Title: Ly6g6c – Lymphocyte antigen 6 complex locus protein G6c, Mus musculus

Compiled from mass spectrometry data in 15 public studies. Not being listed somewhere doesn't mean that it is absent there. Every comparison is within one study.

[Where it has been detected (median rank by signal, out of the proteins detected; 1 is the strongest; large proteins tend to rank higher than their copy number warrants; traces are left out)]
* saliva  #170 of 2700 (1 study)
* tear fluid  #260 of 1300 (2 studies, 250 to 270)
* stomach  #850 of 8000 (2 studies, 390 to 1300)
* cornea  #280 of 880 (1 study)
* paw skin  #1200 of 6900 (2 studies, 820 to 1500)
* back skin  #1400 of 3600 (1 study)
* forepaw  #1500 of 3500 (1 study)
* skin  #1600 of 2700 (3 studies, 300 to 1700)
* pancreatic epithelial cells  #3600 of 5400 (1 study)
* testis  #5100 of 8400 (1 study)

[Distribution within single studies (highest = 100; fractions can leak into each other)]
* paw skin 100

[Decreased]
* adenine-induced chronic kidney disease vs control diet, both vehicle-treated — blood serum of adult male C57BL/6JCrl mice — 1.7x (n=5)
* corneal abrasion (18 h) vs basal, in Pax6+/+ mice — tears of adult female mice — 3.8x (n=5)
* corneal abrasion (18 h) vs basal, in Pax6+/+ mice — tears of adult male mice — 2.4x (n=5)
* Pax6+/- mutant vs Pax6+/+ control, basal tears — tears of adult female mice — 3.3x (n=5)

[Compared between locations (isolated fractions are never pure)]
* pDC vs cDC1 — Mus musculus — 5.3x lower (n=4)